# ADSL, Adenylosuccinate lyase in Chlorocebus sabaeus

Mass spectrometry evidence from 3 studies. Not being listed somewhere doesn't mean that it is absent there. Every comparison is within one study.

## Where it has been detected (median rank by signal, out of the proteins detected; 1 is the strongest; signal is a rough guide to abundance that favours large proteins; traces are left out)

• Vero E6 cells (Chlorocebus sabaeus with Severe acute respiratory syndrome coronavirus 2); no. 1600 of 5300 (2 studies, 1000 to 2200)
• COS-7 cells; no. 2100 of 7900 (1 study)
• Vero E6 cells; no. 2400 of 6100 (1 study)